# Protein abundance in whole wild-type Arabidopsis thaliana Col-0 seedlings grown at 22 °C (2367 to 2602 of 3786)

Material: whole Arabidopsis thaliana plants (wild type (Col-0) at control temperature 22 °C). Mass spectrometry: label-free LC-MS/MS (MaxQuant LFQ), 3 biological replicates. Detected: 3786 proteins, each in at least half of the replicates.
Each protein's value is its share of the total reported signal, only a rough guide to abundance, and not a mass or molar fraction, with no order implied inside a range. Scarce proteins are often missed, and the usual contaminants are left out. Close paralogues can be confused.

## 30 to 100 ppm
Gene name,Protein id,Description
4CL1,Q42524,4-coumarate--CoA ligase 1
ABCC14,Q9LZJ5,ABC transporter C family member 14
ACLA-1,Q9SGY2,ATP-citrate synthase alpha chain protein 1
ADT6/ADT4/ADT5,Q9SGD6,"Arogenate dehydratase/prephenate dehydratase 6, chloroplastic"
AGD9,Q9FIQ0,Probable ADP-ribosylation factor GTPase-activating protein AGD9
AKHSDH2,O81852,"Bifunctional aspartokinase/homoserine dehydrogenase 2, chloroplastic"
ALDH3I1,Q8W033,"Aldehyde dehydrogenase family 3 member I1, chloroplastic"
ALIS3,Q9SLK2,ALA-interacting subunit 3
AMPD,O80452,AMP deaminase
AOC4,Q93ZC5,"Allene oxide cyclase 4, chloroplastic"
AP1M2,O22715,AP-1 complex subunit mu-2
AP2M,O23140,AP-2 complex subunit mu
AP4M,Q9SB50,AP-4 complex subunit mu
APR2/APR3/APR1,P92981,"5'-adenylylsulfate reductase 2, chloroplastic"
ARGAH1,P46637,"Arginase 1, mitochondrial"
At1g07440,P0DKI3,Tropinone reductase homolog At1g07440
At1g09150,Q8L7N2,Pseudouridine synthase and archaeosine transglycosylase (PUA) domain-containing protein
At1g11360,C0Z2J1,AT1G11360 protein
At1g16790,Q6NQG3,At1g16790
At1g20970,F4HWC3,Calponin-like domain protein
At1g36730,Q9C8F1,Probable eukaryotic translation initiation factor 5-1
At1g50380,Q9SX53,Prolyl endopeptidase
At1g52730,Q9SSS7,Serine-threonine kinase receptor-associated protein
At1g53070,Q9LNN2,Lectin-like protein At1g53070
At1g55980,A0A178WMJ5,FAD/NAD(P)-binding oxidoreductase family protein
At1g58280,F4IBB2,Phosphoglycerate mutase-like protein 2
At1g60990,Q681Y3,"Putative transferase At1g60990, chloroplastic"
At1g65230,Q8L604,"Transmembrane protein, putative (DUF2358)"
At1g72230,Q9C7T2,At1g72230/T9N14_17
At1g75040,P28493,Pathogenesis-related protein 5
At1g77540,Q9CAQ2,Acetyltransferase At1g77540
At2g25280,Q9SIR5,AmmeMemoRadiSam system protein B
At2g30105,P0C895,LRR repeats and ubiquitin-like domain-containing protein At2g30105
At2g36410,Q2V422,Transcriptional activator (DUF662)
At2g40290,Q9SIZ2,Eukaryotic translation initiation factor 2 subunit alpha homolog
At2g41040,Q0WPT7,"Uncharacterized methyltransferase At2g41040, chloroplastic"
At2g44210,O64856,At2g44210/F4I1.2
At3g01660,Q9SS89,At3g01660
At3g04480,F4J3Q1,Diphthine--ammonia ligase
At3g04650,Q9SR09,AT3g04650/F7O18_13
At3g05730,Q9M9M3,Defensin-like protein 205
At3g07810,Q8W555,AT3g07810/F17A17_15
At3g15290,Q9LDF5,3-hydroxyacyl-CoA dehydrogenase family protein
At3g20790,Q8RWP0,NAD(P)-binding Rossmann-fold superfamily protein
At3g27050,Q94JV2,AT3g27050/MOJ10_14
At3g28460,A0A1I9LP46,Methyltransferase
At3g54440,Q8RWQ2,beta-galactosidase
At3g62580,F4IYB7,Late embryogenesis abundant protein (LEA) family protein
At3g62790/At2g47690,Q9LZI6,NADH dehydrogenase [ubiquinone] iron-sulfur protein 5-B
At4g02340,O81299,soluble epoxide hydrolase
At4g05150,Q940N7,AT4g05150/C17L7_70
At4g13200,Q8LDV3,"Uncharacterized protein At4g13200, chloroplastic"
At4g18030,Q94EJ6,Probable methyltransferase PMT14
At4g20750,Q941A7,AT4g20760/F21C20_110
At4g28706,Q944J2,At4g29227
At4g28740,F4JM22,LOW PSII ACCUMULATION-like protein
At4g29490,Q0WUQ7,Xaa-Pro dipeptidase
At4g39680,O65655,SAP domain-containing protein
At5g03660,Q940P0,AT5g03660/F17C15_80
At5g12110,Q84WM9,Elongation factor 1-beta 1
At5g13360,Q9LYS0,Auxin reponsive-like protein
At5g14430,Q8VZV7,Probable methyltransferase PMT9
At5g20655,Q0WVZ7,Vacuolar membrane protease
At5g42220,Q8L745,AT5g42220/K5J14_2
At5g48790,Q94F50,AT5g48790/K24G6_12
At5g51830,Q9FLH8,Probable fructokinase-7
At5g52190,Q9LTK1,At5g52190
At5g64816,Q8L8Q8,Uncharacterized protein At5g64816
ATAB2,Q9SFB3,"Protein TAB2 homolog, chloroplastic"
ATTI1,Q42328,Defensin-like protein 195
AXR1,P42744,NEDD8-activating enzyme E1 regulatory subunit AXR1
BIG3,Q9LPC5,Brefeldin A-inhibited guanine nucleotide-exchange protein 3
BLP3,B9DFB7,AT3G56130 protein
BPL1,Q8LA96,Putative RRM-containing protein
BRR2A,Q9SYP1,DExH-box ATP-dependent RNA helicase DExH12
BT1,Q9SUV1,"Adenine nucleotide transporter BT1, chloroplastic/mitochondrial"
CBSDUF2,Q4V3C7,DUF21 domain-containing protein At4g14230
CDC5,P92948,Cell division cycle 5-like protein
ChlADR2,Q9SQR2,"NADPH-dependent aldehyde reductase 2, chloroplastic"
CLASP,Q8RWY6,CLIP-associated protein
CML12,P25071,Calmodulin-like protein 12
COB,Q94KT8,Protein COBRA
CPK11,Q39016,Calcium-dependent protein kinase 11
CRL2,O22810,At2g33600
CRT3,O04153,Calreticulin-3
CRTISO,Q9M9Y8,"Prolycopene isomerase, chloroplastic"
CSD1,P24704,Superoxide dismutase [Cu-Zn] 1
CSI1,F4IIM1,Protein CELLULOSE SYNTHASE INTERACTIVE 1
CSN3,Q8W575,COP9 signalosome complex subunit 3
CUT1,Q9XF43,3-ketoacyl-CoA synthase 6
CYP76C1,O64636,Cytochrome P450 76C1
CYS3/CYS7,Q41906,Cysteine proteinase inhibitor 3
CYTC-1,O23138,Cytochrome c-1
DGK3,Q8VZG1,Diacylglycerol kinase 3
DL4130C,F4JLQ2,Transmembrane protein
DL4605C,F4JNE4,Pleckstrin homology (PH) domain-containing protein
ECI2,O23299,"Enoyl-CoA delta isomerase 2, peroxisomal"
EDD1,Q8L785,"Glycine--tRNA ligase, chloroplastic/mitochondrial 2"
EGY1,Q949Y5,"Probable zinc metalloprotease EGY1, chloroplastic"
EIF4G,Q76E23,Eukaryotic translation initiation factor 4G
EIF6-2,Q9M060,Eukaryotic translation initiation factor 6-2
EMB2731,Q9FG71,ER membrane protein complex subunit 8/9 homolog
emb2742,Q9LTW8,CTP synthase
ERD7,O48832,"Protein EARLY-RESPONSIVE TO DEHYDRATION 7, chloroplastic"
ERF1-3,P35614,Eukaryotic peptide chain release factor subunit 1-3
EXO84B,Q9LTB0,Exocyst complex component EXO84B
F11C1_110,Q9SNE0,Anthranilate N-hydroxycinnamoyl/benzoyltransferase-like protein
F11F8_15,Q9SF45,FAD/NAD(P)-binding oxidoreductase family protein
F22D16.19,Q9SRX5,F22D16.19 protein
F27K7.11,Q9FVP6,3-phosphoshikimate 1-carboxyvinyltransferase
F2A19.140,Q9M314,AT3g61540/F2A19_140
F3C22_160,Q9LXI9,Protein YIPF
FIB1,Q9FEF8,rRNA 2'-O-methyltransferase fibrillarin 1
FIP1,Q9SE96,GEM-like protein 1
FKBP17-2,Q9LDY5,"Peptidyl-prolyl cis-trans isomerase FKBP17-2, chloroplastic"
FLN2,F4I0K2,"Fructokinase-like 2, chloroplastic"
FOLD4,O65271,"Bifunctional protein FolD 4, chloroplastic"
FTIP4,Q9C8H3,FT-interacting protein 4
FTSH12,Q9SAJ3,"ATP-dependent zinc metalloprotease FTSH 12, chloroplastic"
FTSHI4,F4KF14,"Probable inactive ATP-dependent zinc metalloprotease FTSHI 4, chloroplastic"
G6PD5,Q9LK23,"Glucose-6-phosphate 1-dehydrogenase 5, cytoplasmic"
GAMMACA1,Q9FWR5,"Gamma carbonic anhydrase 1, mitochondrial"
GASA5,Q84J95,Gibberellin-regulated protein 5
GEM,Q8S8F8,GLABRA2 expression modulator
GGT1,Q8VYW6,Glutathione hydrolase 1
GH3.17,Q9FZ87,Indole-3-acetic acid-amido synthetase GH3.17
GLDH,Q9SU56,"L-galactono-1,4-lactone dehydrogenase, mitochondrial"
GLUTRBP,Q9LU39,"Glutamyl-tRNA reductase-binding protein, chloroplastic"
HDT1,Q9FVE6,Histone deacetylase HDT1
HIPL1,Q9SSG3,HIPL1 protein
HIPP39,O03982,Heavy metal-associated isoprenylated plant protein 39
HOP3,Q9STH1,Hsp70-Hsp90 organizing protein 3
HOZ,Q8LDU1,"Non-canonical heme oxygenase HOZ, chloroplastic"
HP30-2,Q9FLT9,Chloroplastic import inner membrane translocase subunit HP30-2
HPD,P93836,4-hydroxyphenylpyruvate dioxygenase
IOS1,Q9C8I6,LRR receptor-like serine/threonine-protein kinase IOS1
IPUT1,Q8GWB7,Inositol phosphorylceramide glucuronosyltransferase 1
IQD2,Q93ZH7,Protein IQ-DOMAIN 2
JAL20,O80998,Jacalin-related lectin 20
KEA1,Q9ZTZ7,"K(+) efflux antiporter 1, chloroplastic"
KEA2,O65272,"K(+) efflux antiporter 2, chloroplastic"
KEA3,Q9M0Z3,"K(+) efflux antiporter 3, chloroplastic"
KING1,Q8LBB2,SNF1-related protein kinase regulatory subunit gamma-1
KLCR1,O81629,Protein KINESIN LIGHT CHAIN-RELATED 1
LIR1,Q96500,"Light-regulated protein 1, chloroplastic"
LKHA4,Q9FY49,Leucine aminopeptidase
LRR-RLK,C0LGN2,Probable leucine-rich repeat receptor-like serine/threonine-protein kinase At3g14840
LSF1,F4J117,"Phosphoglucan phosphatase LSF1, chloroplastic"
MAJ23.90,Q93VH5,AT5g10730/MAJ23_90
MFB13.23,Q9FLK9,Cf-5 disease resistance protein-like
MIA40,Q8GYJ4,Mitochondrial intermembrane space import and assembly protein 40 homolog
MJC20.20,Q9FHX6,Dbj|BAA84809.1
MKK5,Q8RXG3,Mitogen-activated protein kinase kinase 5
MLBP1,Q1G3L2,Polyketide cyclase / dehydrase and lipid transport protein
MSBP2,Q9M2Z4,Membrane steroid-binding protein 2
MSJ1.11,Q9FMF9,Nuclear protein-like
MSJ1.22,Q9FMF1,fructose-bisphosphatase
MSRB5,Q9ZS91,Peptide methionine sulfoxide reductase B5
MUF9.9,Q9FKK1,Protein transport protein Sec61 subunit beta
NADP-ME4,Q9CA83,"NADP-dependent malic enzyme 4, chloroplastic"
ND2,O05000,NADH-ubiquinone oxidoreductase chain 2
ND4,P93313,NADH-ubiquinone oxidoreductase chain 4
ndhN,Q9LVM2,"NAD(P)H-quinone oxidoreductase subunit N, chloroplastic"
NFYC9/NFYC3,Q8L4B2,Nuclear transcription factor Y subunit C-9
NHL10,Q9SJ52,NDR1/HIN1-like protein 10
NPF2.10,Q944G5,Protein NRT1/ PTR FAMILY 2.10
NSP5,Q93XW5,Thiohydroximate-O-sulfate sulfur/sulfate-lyase (nitrile-forming) NSP5
NUDT16,Q9LHK1,"Nudix hydrolase 16, mitochondrial"
NUDT19,Q94A82,"Nudix hydrolase 19, chloroplastic"
OPR3,Q9FUP0,12-oxophytodienoate reductase 3
OSCA1,Q9XEA1,Hyperosmolality-gated Ca2+ permeable channel 1.1
OTU2,Q9LPT6,OVARIAN TUMOR DOMAIN-containing deubiquitinating enzyme 2
PAE11,Q9FH82,Pectin acetylesterase 11
PANK2,Q8L5Y9,Pantothenate kinase 2
PAS2,Q8VZB2,Very-long-chain (3R)-3-hydroxyacyl-CoA dehydratase PASTICCINO 2
PER37,Q9LDN9,Peroxidase 37
PER44,Q93V93,Peroxidase 44
PEX11B,Q9STY0,Peroxisomal membrane protein 11B
PMK,Q9C6T1,"Phosphomevalonate kinase, peroxisomal"
PP2AA2,Q38950,Serine/threonine-protein phosphatase 2A 65 kDa regulatory subunit A beta isoform
PRCE3,Q9FHB8,Transmembrane protein
PRP19A,Q94BR4,Pre-mRNA-processing factor 19 homolog 1
PTAC18,Q9SKY2,Plastid transcriptionally active 18
PTEN2A,Q9LT75,"Phosphatidylinositol 3,4,5-trisphosphate 3-phosphatase and protein-tyrosine-phosphatase PTEN2A"
PYD2,Q9FMP3,Dihydropyrimidinase
PYD3,Q8H183,Beta-ureidopropionase
RABF1,Q9CB01,Ras-related protein RABF1
RBP47C',Q9SX80,Polyadenylate-binding protein RBP47C'
RBSK,A1A6H3,Ribokinase
REC3,F4HZK4,Protein REDUCED CHLOROPLAST COVERAGE 3
RH8,Q8RXK6,DEAD-box ATP-dependent RNA helicase 8
RLK902,Q9LVI6,Probable inactive receptor kinase RLK902
RPL19C,P49693,Large ribosomal subunit protein eL19y
RPN1B,Q6XJG8,26S proteasome non-ATPase regulatory subunit 2 homolog B
RPN3B,Q9LQR8,26S proteasome non-ATPase regulatory subunit 3 homolog B
RPP0C/RPP0A,P57691,Large ribosomal subunit protein uL10x
RPP8L4,Q9FJK8,Probable disease resistance RPP8-like protein 4
SDH5,Q9SX77,"Succinate dehydrogenase subunit 5, mitochondrial"
SDRA,Q9S9W2,Short-chain dehydrogenase/reductase SDRA
SEC13B,O64740,Protein transport protein SEC13 homolog B
SEC23A,Q84WV4,Protein transport protein SEC23 A
SGT1B,Q9SUT5,Protein SGT1 homolog B
SH3P3,Q8L7W0,SH3 domain-containing protein 3
SKL1,Q9LW20,"Probable inactive shikimate kinase like 1, chloroplastic"
SNF4,Q944A6,Sucrose nonfermenting 4-like protein
SOT12,P52839,Cytosolic sulfotransferase 12
SPPA,Q9C9C0,"Serine protease SPPA, chloroplastic"
SPS4,F4JLK2,Sucrose-phosphate synthase 4
SSL3,Q8VWF6,Protein STRICTOSIDINE SYNTHASE-LIKE 3
SSU2,Q9ZW84,3-isopropylmalate dehydratase small subunit 2
SYP121,Q9ZSD4,Syntaxin-121
SYP22,P93654,Syntaxin-22
T1B9.3,Q9SFW0,Translation initiation factor eIF2B subunit beta
TGD2,Q9LTR2,"Protein TRIGALACTOSYLDIACYLGLYCEROL 2, chloroplastic"
TIC20-II,O82251,"Protein TIC 20-II, chloroplastic"
TIF3D1,P56820,Eukaryotic translation initiation factor 3 subunit D
TIM23-2,Q38820,Mitochondrial import inner membrane translocase subunit TIM23-2
TMN12,F4JRE0,Transmembrane 9 superfamily member 12
TOC159,O81283,"Translocase of chloroplast 159, chloroplastic"
TPK1/TPK2,B9DGU7,Thiamine pyrophosphokinase 1
TYRAAT2,Q9LMR3,"Arogenate dehydrogenase 2, chloroplastic"
U2AF35B/U2AF35A,Q9FMY5,Splicing factor U2af small subunit B
UGGT,Q0WL80,UDP-glucose:glycoprotein glucosyltransferase
UGT73B4,Q7Y232,UDP-glycosyltransferase 73B4
UGT74B1,O48676,UDP-glycosyltransferase 74B1
UGT76C5,Q9FI97,UDP-glycosyltransferase 76C5
UGT84A3,O23401,UDP-glycosyltransferase 84A3
UGT89C1,Q9LNE6,Flavonol 7-O-rhamnosyltransferase
URH2,Q8LAC4,Probable uridine nucleosidase 2
UXS5,Q9SN95,UDP-glucuronic acid decarboxylase 5
VHA-F,Q9ZQX4,V-type proton ATPase subunit F
VIK,Q9XI87,Serine/threonine-protein kinase VIK
WCRKC2,Q8VZT6,"Thioredoxin-like 3-2, chloroplastic"
WDL4,Q9SJ62,Protein WVD2-like 4
WDL5,Q94C48,Protein WVD2-like 5
WHY1,Q9M9S3,"Single-stranded DNA-binding protein WHY1, chloroplastic"